## nsa2 – Ribosome biogenesis protein NSA2 homolog in Danio rerio

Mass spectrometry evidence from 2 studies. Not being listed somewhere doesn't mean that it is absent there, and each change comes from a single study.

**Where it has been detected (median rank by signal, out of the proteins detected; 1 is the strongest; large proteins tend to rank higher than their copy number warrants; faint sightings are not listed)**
- liver; rank 3500 of 5200 (1 study)
- PAC2 cells; rank 4000 of 6400 (1 study)

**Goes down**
- day 28 (late stationary phase) vs day 4 (early exponential phase) [zebrafish PAC2 embryonic cell line cultured cells]: 1.6× (n=3)
- day 18 (early stationary phase) vs day 7 (mid-exponential phase) [zebrafish PAC2 embryonic cell line cultured cells]: 1.7× (n=3)